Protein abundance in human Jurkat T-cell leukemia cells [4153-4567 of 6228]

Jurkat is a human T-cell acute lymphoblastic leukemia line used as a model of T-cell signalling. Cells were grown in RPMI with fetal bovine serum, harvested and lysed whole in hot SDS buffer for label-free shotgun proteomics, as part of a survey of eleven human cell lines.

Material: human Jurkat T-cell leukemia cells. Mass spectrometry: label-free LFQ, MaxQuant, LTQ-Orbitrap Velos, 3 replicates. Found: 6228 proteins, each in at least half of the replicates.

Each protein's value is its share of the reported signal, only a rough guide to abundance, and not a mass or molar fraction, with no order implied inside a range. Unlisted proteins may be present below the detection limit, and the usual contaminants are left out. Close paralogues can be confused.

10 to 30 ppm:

| Gene | Description |
| --- | --- |
| ACTR8 | Actin-related protein 8 |
| ACYP2 | Acylphosphatase-2 |
| AFF4 | AF4/FMR2 family member 4 |
| AL049757.1-003 | ADP-ribosylation factor GTPase activating protein 3 |
| ALG6 | Dolichyl pyrophosphate Man9GlcNAc2 alpha-1,3-glucosyltransferase |
| ALKBH2 | DNA oxidative demethylase ALKBH2 |
| ALKBH3 | Alpha-ketoglutarate-dependent dioxygenase alkB homolog 3 |
| APLP2 | Amyloid beta precursor like protein 2 |
| ARFGAP2 | ADP-ribosylation factor GTPase-activating protein 2 |
| ARFGAP3 | ADP-ribosylation factor GTPase-activating protein 3 |
| ARFIP1 | Arfaptin-1 |
| ARHGAP26 | Rho GTPase-activating protein 26 |
| ARID5B | AT-rich interactive domain-containing protein 5B |
| ARMC1 | Armadillo repeat-containing protein 1 |
| ARNT | Aryl hydrocarbon receptor nuclear translocator |
| ASH1L | Histone-lysine N-methyltransferase ASH1L |
| ATG2B | Autophagy-related protein 2 homolog B |
| ATP13A3 | Polyamine-transporting ATPase 13A3 |
| ATR | Serine/threonine-protein kinase ATR |
| ATXN2 | Ataxin-2 |
| ATXN3 | Ataxin-3 |
| B4DL54 | cDNA FLJ59570, highly similar to Protein farnesyltransferase subunit beta (EC 2.5.1.58) |
| BAD | Bcl2-associated agonist of cell death |
| BCL10 | B-cell lymphoma/leukemia 10 |
| BCL2 | Apoptosis regulator Bcl-2 |
| BCL7A | B-cell CLL/lymphoma 7 protein family member A |
| BCOR | BCL-6 corepressor |
| BIN3 | Bridging integrator 3 |
| BNIP1 | Vesicle transport protein SEC20 |
| BOD1L1 | Biorientation of chromosomes in cell division protein 1-like 1 |
| BPHL | Serine hydrolase BPHL |
| BRAF | Serine/threonine-protein kinase B-raf |
| BSDC1 | BSD domain-containing protein 1 |
| BST2 | Bone marrow stromal antigen 2 |
| C17orf75 | Protein Njmu-R1 |
| C2orf49 | Ashwin |
| C9JDZ1 |  |
| CAMK1D | Calcium/calmodulin-dependent protein kinase type 1D |
| CAMKK2 | Calcium/calmodulin-dependent protein kinase kinase 2 |
| CASTOR2 | Cytosolic arginine sensor for mTORC1 subunit 2 |
| CBR4 | 3-oxoacyl-[acyl-carrier-protein] reductase |
| CCDC117 | Coiled-coil domain-containing protein 117 |
| CCDC12 | Coiled-coil domain-containing protein 12 |
| CCDC88C | Protein Daple |
| CCM2 | Cerebral cavernous malformations 2 protein |
| CCNL2 | Cyclin-L2 |
| CD247 | T-cell surface glycoprotein CD3 zeta chain |
| CDIPT | CDP-diacylglycerol--inositol 3-phosphatidyltransferase |
| CDK13 | Cyclin-dependent kinase 13 |
| CDK5RAP2 | CDK5 regulatory subunit-associated protein 2 |
| CENPM | Centromere protein M |
| CENPU | Centromere protein U |
| CEP131 | Centrosomal protein of 131 kDa |
| CGN | Cingulin |
| CHCHD2/CHCHD2P9 | Coiled-coil-helix-coiled-coil-helix domain-containing protein 2 |
| CHMP2A | Charged multivesicular body protein 2a |
| CHMP3 | Charged multivesicular body protein 3 |
| CHST11 | Carbohydrate sulfotransferase 11 |
| CKMT1A | Creatine kinase U-type, mitochondrial |
| CKS1B | Cyclin-dependent kinases regulatory subunit 1 |
| CLASRP | CLK4-associating serine/arginine rich protein |
| CLP1 | Polyribonucleotide 5'-hydroxyl-kinase Clp1 |
| CLPTM1 | Putative lipid scramblase CLPTM1 |
| CMTR2 | Cap-specific mRNA (nucleoside-2'-O-)-methyltransferase 2 |
| CNOT11 | CCR4-NOT transcription complex subunit 11 |
| COA6 | Cytochrome c oxidase assembly factor 6 homolog |
| COG4 | Conserved oligomeric Golgi complex subunit 4 |
| COIL | Coilin |
| COQ8B | Atypical kinase COQ8B, mitochondrial |
| COQ9 | Ubiquinone biosynthesis protein COQ9, mitochondrial |
| COX7C | Cytochrome c oxidase subunit 7C, mitochondrial |
| CPTP | Ceramide-1-phosphate transfer protein |
| CPVL | Probable serine carboxypeptidase CPVL |
| CROT | Peroxisomal carnitine O-octanoyltransferase |
| CRTC2 | CREB-regulated transcription coactivator 2 |
| CTH | Cystathionine gamma-lyase |
| CTNNB1 | Catenin beta-1 |
| DCTN5 | Dynactin subunit 5 |
| DDHD2 | Triacylglycerol hydrolase DDHD2 |
| DDX28 | Probable ATP-dependent RNA helicase DDX28 |
| DEGS1 | Sphingolipid delta(4)-desaturase DES1 |
| DENND10/DENND10P1 | DENN domain-containing protein 10 |
| DENND6A | Protein DENND6A |
| DHFR | Dihydrofolate reductase |
| DHX40 | Probable ATP-dependent RNA helicase DHX40 |
| DMXL1 | DmX-like protein 1 |
| DNAJC16 | DnaJ homolog subfamily C member 16 |
| DNAJC19 | Mitochondrial import inner membrane translocase subunit TIM14 |
| DNAJC21 | DnaJ homolog subfamily C member 21 |
| EFR3A | Protein EFR3 homolog A |
| EHBP1 | EH domain-binding protein 1 |
| EMB | Embigin |
| EMSY | BRCA2-interacting transcriptional repressor EMSY |
| ENO3 | Beta-enolase |
| EPB41L5 | Band 4.1-like protein 5 |
| EVI5L | EVI5-like protein |
| EXD2 | Exonuclease 3'-5' domain-containing protein 2 |
| EXOC6 | Exocyst complex component 6 |
| EXOG | Nuclease EXOG, mitochondrial |
| EXOSC1 | Exosome complex component CSL4 |
| FAM107B | Protein FAM107B |
| FAM111A | Serine protease FAM111A |
| FAM120B | Constitutive coactivator of peroxisome proliferator-activated receptor gamma |
| FAM3C | Protein FAM3C |
| FAM98C | Protein FAM98C |
| FBXO3 | F-box only protein 3 |
| FBXO4 | F-box only protein 4 |
| FCSK | L-fucose kinase |
| FMR1 | Fragile X messenger ribonucleoprotein 1 |
| FNBP4 | Formin-binding protein 4 |
| FRA10AC1 | Protein FRA10AC1 |
| FRMD8 | FERM domain-containing protein 8 |
| FSD1L | FSD1-like protein |
| FUNDC2 | FUN14 domain-containing protein 2 |
| FXN | Frataxin, mitochondrial |
| FYCO1 | FYVE and coiled-coil domain-containing protein 1 |
| FYTTD1 | UAP56-interacting factor |
| FZD6 | Frizzled-6 |
| GABARAPL1 | Gamma-aminobutyric acid receptor-associated protein-like 1 |
| GALNT6 | Polypeptide N-acetylgalactosaminyltransferase 6 |
| GFER | FAD-linked sulfhydryl oxidase ALR |
| GGA3 | ADP-ribosylation factor-binding protein GGA3 |
| GGPS1 | Geranylgeranyl pyrophosphate synthase |
| GHITM | Growth hormone-inducible transmembrane protein |
| GIT1 | ARF GTPase-activating protein GIT1 |
| GLE1 | mRNA export factor GLE1 |
| GLMN | Glomulin |
| GMEB2 | Glucocorticoid modulatory element-binding protein 2 |
| GNG5 | Guanine nucleotide-binding protein G(I)/G(S)/G(O) subunit gamma-5 |
| GNL3L | Guanine nucleotide-binding protein-like 3-like protein |
| GOLM1 | Golgi membrane protein 1 |
| GOSR2 | Golgi SNAP receptor complex member 2 |
| GSK3A | Glycogen synthase kinase-3 alpha |
| GSKIP | GSK3B-interacting protein |
| GSPT2 | Eukaryotic peptide chain release factor GTP-binding subunit ERF3B |
| GSTT1 | Glutathione S-transferase theta-1 |
| GTPBP10 | GTP-binding protein 10 |
| GTPBP3 | 5-taurinomethyluridine-[tRNA] synthase subunit GTPB3, mitochondrial |
| HAUS4 | HAUS augmin-like complex subunit 4 |
| HDAC7 | Histone deacetylase 7 |
| HEBP1 | Heme-binding protein 1 |
| HIKESHI | Protein Hikeshi |
| HINT3 | Adenosine 5'-monophosphoramidase HINT3 |
| HMBOX1 | Homeobox-containing protein 1 |
| HOMER3 | Homer protein homolog 3 |
| HSP90AA4P | Putative heat shock protein HSP 90-alpha A4 |
| HTRA2 | Serine protease HTRA2, mitochondrial |
| ICMT | Protein-S-isoprenylcysteine O-methyltransferase |
| IKZF2 | Zinc finger protein Helios |
| INTS11 | Integrator complex subunit 11 |
| INTS7 | Integrator complex subunit 7 |
| IQSEC2 | IQ motif and SEC7 domain-containing protein 2 |
| IRF2BPL | Probable E3 ubiquitin-protein ligase IRF2BPL |
| IRGQ | Immunity-related GTPase family Q protein |
| ITFG1 | T-cell immunomodulatory protein |
| JAK1 | Tyrosine-protein kinase JAK1 |
| JPT2 | Jupiter microtubule associated homolog 2 |
| KANSL3 | KAT8 regulatory NSL complex subunit 3 |
| KDM3A | Lysine-specific demethylase 3A |
| KEAP1 | Kelch-like ECH-associated protein 1 |
| KGD4 | Alpha-ketoglutarate dehydrogenase component 4 |
| KIF20B | Kinesin-like protein KIF20B |
| KIFC1 | Kinesin-like protein KIFC1 |
| KPNA6 | Importin subunit alpha-7 |
| LAMC1 | Laminin subunit gamma-1 |
| LCLAT1 | Lysocardiolipin acyltransferase 1 |
| LGALS8 | Galectin-8 |
| LGALSL | Galectin-related protein |
| LIMA1 | LIM domain and actin-binding protein 1 |
| LIN7C | Protein lin-7 homolog C |
| LMO7 | LIM domain only protein 7 |
| LRRC14 | Leucine-rich repeat-containing protein 14 |
| LRRC57 | Leucine-rich repeat-containing protein 57 |
| LSAMP | Limbic system-associated membrane protein |
| LSM3 | U6 snRNA-associated Sm-like protein LSm3 |
| MAK16 | Protein MAK16 homolog |
| MAN2B2 | Epididymis-specific alpha-mannosidase |
| MAN2C1 | Alpha-mannosidase 2C1 |
| MAP2K7 | Dual specificity mitogen-activated protein kinase kinase 7 |
| MAPK8IP3 | C-Jun-amino-terminal kinase-interacting protein 3 |
| MAVS | Mitochondrial antiviral-signaling protein |
| MBD1 | Methyl-CpG-binding domain protein 1 |
| MCM3AP | Germinal-center associated nuclear protein |
| MEAF6 | Chromatin modification-related protein MEAF6 |
| MED15 | Mediator of RNA polymerase II transcription subunit 15 |
| MED19 | Mediator of RNA polymerase II transcription subunit 19 |
| METTL2B | tRNA N(3)-cytidine methyltransferase METTL2B |
| MGA | MAX gene-associated protein |
| Mgu | Uroporphyrinogen-III synthase |
| MICALL1 | MICAL-like protein 1 |
| MIF4GD | MIF4G domain-containing protein |
| MOB2 | MOB kinase activator 2 |
| MOCS3 | Adenylyltransferase and sulfurtransferase MOCS3 |
| MORC2 | ATPase MORC2 |
| MPHOSPH6 | M-phase phosphoprotein 6 |
| MPP2 | MAGUK p55 subfamily member 2 |
| MRC2 | C-type mannose receptor 2 |
| MRPL11 | Large ribosomal subunit protein uL11m |
| MRPL53 | Large ribosomal subunit protein mL53 |
| MRPS11 | Small ribosomal subunit protein uS11m |
| MRPS21 | Small ribosomal subunit protein bS21m |
| MSH2 | DNA mismatch repair protein Msh2 |
| MT-ND1 | NADH-ubiquinone oxidoreductase chain 1 |
| MTIF3 | Translation initiation factor IF-3, mitochondrial |
| MTM1 | Myotubularin |
| MTRES1 | Mitochondrial transcription rescue factor 1 |
| MYBL2 | Myb-related protein B |
| MYLK | Myosin light chain kinase, smooth muscle |
| MYSM1 | Deubiquitinase MYSM1 |
| N4BP1 | NEDD4-binding protein 1 |
| NACC1 | Nucleus accumbens-associated protein 1 |
| NCEH1 | Neutral cholesterol ester hydrolase 1 |
| NDRG2 | Protein NDRG2 |
| NDUFA3 | NADH dehydrogenase [ubiquinone] 1 alpha subcomplex subunit 3 |
| NDUFAF1 | Complex I intermediate-associated protein 30, mitochondrial |
| NF2 | Merlin |
| NFXL1 | NF-X1-type zinc finger protein NFXL1 |
| NME4 | Nucleoside diphosphate kinase, mitochondrial |
| NMT2 | Glycylpeptide N-tetradecanoyltransferase 2 |
| NOSIP | Nitric oxide synthase-interacting protein |
| NR2C2 | Nuclear receptor subfamily 2 group C member 2 |
| NRF1 | Nuclear respiratory factor 1 |
| NSD2 | Histone-lysine N-methyltransferase NSD2 |
| NTAQ1 | Protein N-terminal glutamine amidohydrolase |
| NUF2 | Kinetochore protein Nuf2 |
| NUFIP2 | FMR1-interacting protein NUFIP2 |
| NXN | Nucleoredoxin |
| OMA1 | Metalloendopeptidase OMA1, mitochondrial |
| OPTN | Optineurin |
| OSBPL7 | Oxysterol-binding protein-related protein 7 |
| OXR1 | Oxidation resistance protein 1 |
| P3H1 | Prolyl 3-hydroxylase 1 |
| PACSIN3 | Protein kinase C and casein kinase substrate in neurons protein 3 |
| PAK4 | Serine/threonine-protein kinase PAK 4 |
| PALLD | Palladin |
| PALM | Paralemmin-1 |
| PARD6B | Partitioning defective 6 homolog beta |
| PBXIP1 | Pre-B-cell leukemia transcription factor-interacting protein 1 |
| PCBD2 | Pterin-4-alpha-carbinolamine dehydratase 2 |
| PDCD7 | Programmed cell death protein 7 |
| PDF | Peptide deformylase, mitochondrial |
| PDLIM2 | PDZ and LIM domain protein 2 |
| PFKM | ATP-dependent 6-phosphofructokinase, muscle type |
| PI16 | Peptidase inhibitor 16 |
| PI4K2B | Phosphatidylinositol 4-kinase type 2-beta |
| PIAS4 | E3 SUMO-protein ligase PIAS4 |
| PIGU | GPI-anchor transamidase component PIGU |
| PKP3 | Plakophilin-3 |
| PMF1 | Polyamine-modulated factor 1 |
| PMS1 | PMS1 protein homolog 1 |
| PNPLA2 | Patatin-like phospholipase domain-containing protein 2 |
| POM121C | Nuclear envelope pore membrane protein POM 121C |
| PPAN | Suppressor of SWI4 1 homolog |
| PPM1H | Protein phosphatase 1H |
| PPP1CC | Serine/threonine-protein phosphatase PP1-gamma catalytic subunit |
| PPP1R9A | Neurabin-1 |
| PRMT9 | Protein arginine N-methyltransferase 9 |
| PTBP2 | Polypyrimidine tract-binding protein 2 |
| PUS3 | tRNA pseudouridine(38/39) synthase |
| PYM1 | Partner of Y14 and mago |
| QPCTL | Glutaminyl-peptide cyclotransferase-like protein |
| QTRT1 | Queuine tRNA-ribosyltransferase catalytic subunit 1 |
| RAB12 | Ras-related protein Rab-12 |
| RAB3A | Ras-related protein Rab-3A |
| RAB4A | Ras-related protein Rab-4A |
| RAB9A | Ras-related protein Rab-9A |
| RABL2A/RABL2B | Rab-like protein 2A |
| RAD18 | E3 ubiquitin-protein ligase RAD18 |
| RASGRP2 | RAS guanyl-releasing protein 2 |
| RELCH | RAB11-binding protein RELCH |
| REXO4 | RNA exonuclease 4 |
| RFT1 | Man(5)GlcNAc(2)-PP-dolichol translocation protein RFT1 |
| RFX1 | MHC class II regulatory factor RFX1 |
| RINT1 | RAD50-interacting protein 1 |
| RIOK1 | Serine/threonine-protein kinase RIO1 |
| RMI1 | RecQ-mediated genome instability protein 1 |
| RNASEH1 | Ribonuclease H1 |
| RNASET2 | Ribonuclease T2 |
| RNF113A | E3 ubiquitin-protein ligase RNF113A |
| RNF139 | E3 ubiquitin-protein ligase RNF139 |
| RNF31 | E3 ubiquitin-protein ligase RNF31 |
| RNPC3 | RNA-binding region-containing protein 3 |
| RPP38 | Ribonuclease P protein subunit p38 |
| RPS4Y1 | Small ribosomal subunit protein eS4, Y isoform 1 |
| RRAS | Ras-related protein R-Ras |
| RRP15 | RRP15-like protein |
| RSPRY1 | RING finger and SPRY domain-containing protein 1 |
| RTN3 | Reticulon-3 |
| RTN4IP1 | NAD(P)H oxidoreductase RTN4IP1, mitochondrial |
| SAMHD1 | Deoxynucleoside triphosphate triphosphohydrolase SAMHD1 |
| SAP130 | Histone deacetylase complex subunit SAP130 |
| SCAF1 | Splicing factor, arginine/serine-rich 19 |
| SCAF4 | SR-related and CTD-associated factor 4 |
| SCAMP1 | Secretory carrier-associated membrane protein 1 |
| SCARB1 | Scavenger receptor class B member 1 |
| SCRN1 | Secernin-1 |
| SCRN3 | Secernin-3 |
| SDF2 | Stromal cell-derived factor 2 |
| SDHAF4 | Succinate dehydrogenase assembly factor 4, mitochondrial |
| SELENOO | Protein adenylyltransferase SelO, mitochondrial |
| SETDB1 | Histone-lysine N-methyltransferase SETDB1 |
| SFT2D3 | Vesicle transport protein SFT2C |
| SFXN2 | Sideroflexin-2 |
| SGF29 | SAGA-associated factor 29 |
| SHFL | Shiftless antiviral inhibitor of ribosomal frameshifting protein |
| SHPK | Sedoheptulokinase |
| SLC16A7 | Monocarboxylate transporter 2 |
| SLC25A10 | Mitochondrial dicarboxylate carrier |
| SLC25A19 | Mitochondrial thiamine pyrophosphate carrier |
| SLC25A36 | Solute carrier family 25 member 36 |
| SLC25A40 | Mitochondrial glutathione transporter SLC25A40 |
| SLC30A1 | Proton-coupled zinc antiporter SLC30A1 |
| SLC30A7 | Zinc transporter 7 |
| SLFN11 | Schlafen family member 11 |
| SLMAP | Sarcolemmal membrane-associated protein |
| SMG7 | Nonsense-mediated mRNA decay factor SMG7 |
| SMYD2 | N-lysine methyltransferase SMYD2 |
| SNAP23 | Synaptosomal-associated protein 23 |
| SNX18 | Sorting nexin-18 |
| SP3 | Transcription factor Sp3 |
| SPAG7 | Sperm-associated antigen 7 |
| SPAST | Spastin |
| SPG7 | Mitochondrial inner membrane m-AAA protease component paraplegin |
| SPICE1 | Spindle and centriole-associated protein 1 |
| SPNS1 | Protein spinster homolog 1 |
| SPPL2B | Signal peptide peptidase-like 2B |
| SRC | Proto-oncogene tyrosine-protein kinase Src |
| SS18 | Protein SSXT |
| STAT2 | Signal transducer and activator of transcription 2 |
| STK11IP | Serine/threonine-protein kinase 11-interacting protein |
| STK17B | Serine/threonine-protein kinase 17B |
| STX18 | Syntaxin-18 |
| STX7 | Syntaxin-7 |
| STX8 | Syntaxin-8 |
| STXBP5 | Syntaxin-binding protein 5 |
| SUMO2 | Small ubiquitin-related modifier 2 |
| SVIL | Supervillin |
| SYAP1 | Synapse-associated protein 1 |
| SYNJ2 | Synaptojanin-2 |
| TACC1 | Transforming acidic coiled-coil-containing protein 1 |
| TAF10 | Transcription initiation factor TFIID subunit 10 |
| TAOK2 | Serine/threonine-protein kinase TAO2 |
| TARS3 | Threonine--tRNA ligase 2, cytoplasmic |
| TBC1D17 | TBC1 domain family member 17 |
| TBC1D2 | TBC1 domain family member 2A |
| TBCEL | Tubulin-specific chaperone cofactor E-like protein |
| TCAF1 | TRPM8 channel-associated factor 1 |
| TCF20 | Transcription factor 20 |
| TCP11L1 | T-complex protein 11-like protein 1 |
| TDRD7 | Tudor domain-containing protein 7 |
| TDRKH | Tudor and KH domain-containing protein |
| TESC | Calcineurin B homologous protein 3 |
| TEX30 | Testis-expressed protein 30 |
| TFDP2 | Transcription factor Dp-2 |
| THADA | tRNA (32-2'-O)-methyltransferase regulator THADA |
| THY1 | Thy-1 membrane glycoprotein |
| TIMM17B | Mitochondrial import inner membrane translocase subunit Tim17-B |
| TIMM21 | Mitochondrial import inner membrane translocase subunit Tim21 |
| TJP2 | Tight junction protein 2 |
| TLN2 | Talin-2 |
| TMED3 | Transmembrane emp24 domain-containing protein 3 |
| TMEM135 | Transmembrane protein 135 |
| TMEM65 | Transmembrane protein 65 |
| TONSL | Tonsoku-like protein |
| TOR1AIP2 | Torsin-1A-interacting protein 2 |
| TOX4 | TOX high mobility group box family member 4 |
| TRAF2 | TNF receptor-associated factor 2 |
| TRAF6 | TNF receptor-associated factor 6 |
| TRAPPC6B | Trafficking protein particle complex subunit 6B |
| TRIM32 | E3 ubiquitin-protein ligase TRIM32 |
| TRIM38 | E3 ubiquitin-protein ligase TRIM38 |
| TRIOBP | TRIO and F-actin-binding protein |
| TRIP11 | Thyroid receptor-interacting protein 11 |
| TRMT10A | tRNA methyltransferase 10 homolog A |
| TRMT2B | tRNA (uracil-5-)-methyltransferase homolog B |
| TRMT61A | tRNA (adenine(58)-N(1))-methyltransferase catalytic subunit TRMT61A |
| TRPV2 | Transient receptor potential cation channel subfamily V member 2 |
| TRUB1 | Pseudouridylate synthase TRUB1 |
| TSEN2 | tRNA-splicing endonuclease subunit Sen2 |
| TTC21B | Tetratricopeptide repeat protein 21B |
| TUBE1 | Tubulin epsilon chain |
| TUBGCP5 | Gamma-tubulin complex component 5 |
| UBE2Q1 | Ubiquitin-conjugating enzyme E2 Q1 |
| UBE2V2 | Ubiquitin-conjugating enzyme E2 variant 2 |
| UBE3B | Ubiquitin-protein ligase E3B |
| UBQLN2 | Ubiquilin-2 |
| UCK2 | Uridine-cytidine kinase 2 |
| UNC119 | Protein unc-119 homolog A |
| USP28 | Ubiquitin carboxyl-terminal hydrolase 28 |
| UTP23 | rRNA-processing protein UTP23 homolog |
| VASP | Vasodilator-stimulated phosphoprotein |
| VEZT | Vezatin |
| VPS26C | Vacuolar protein sorting-associated protein 26C |
| WAC | WW domain-containing adapter protein with coiled-coil |
| WASHC1/WASH3P | WASH complex subunit 1 |
| WDR33 | pre-mRNA 3' end processing protein WDR33 |
| WDR4 | tRNA (guanine-N(7)-)-methyltransferase non-catalytic subunit WDR4 |
| WDR45B | WD repeat domain phosphoinositide-interacting protein 3 |
| WDR54 | WD repeat-containing protein 54 |
| WDR55 | WD repeat-containing protein 55 |
| WDR6 | tRNA (34-2'-O)-methyltransferase regulator WDR6 |
| WDR83 | WD repeat domain-containing protein 83 |
| WWC2 | Protein WWC2 |
| WWP2 | NEDD4-like E3 ubiquitin-protein ligase WWP2 |
| XPO6 | Exportin-6 |
| XYLB | Xylulose kinase |
| YRDC | Threonylcarbamoyl-AMP synthase |
| ZFPL1 | Zinc finger protein-like 1 |
| ZFYVE1 | Zinc finger FYVE domain-containing protein 1 |
| ZHX1 | Zinc fingers and homeoboxes protein 1 |
| ZHX3 | Zinc fingers and homeoboxes protein 3 |
| ZNF106 | Zinc finger protein 106 |
| ZNF217 | Zinc finger protein 217 |
| ZNF318 | Zinc finger protein 318 |
| ZNRD2 | Protein ZNRD2 |